## RE24176p (Dmel\CG2201), Drosophila melanogaster

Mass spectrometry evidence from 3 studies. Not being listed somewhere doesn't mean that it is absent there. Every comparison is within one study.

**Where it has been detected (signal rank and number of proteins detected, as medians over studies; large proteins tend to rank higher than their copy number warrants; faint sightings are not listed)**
- prepupa: no. 3400 of 6900 (1 study)

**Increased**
- P. entomophila infection (16 h) vs uninfected, in dissected guts of adult female Drosophila melanogaster: 2-fold (n=5)
- salm knockdown vs wild type, in indirect flight muscles of adult Drosophila melanogaster: 2.3-fold (n=2)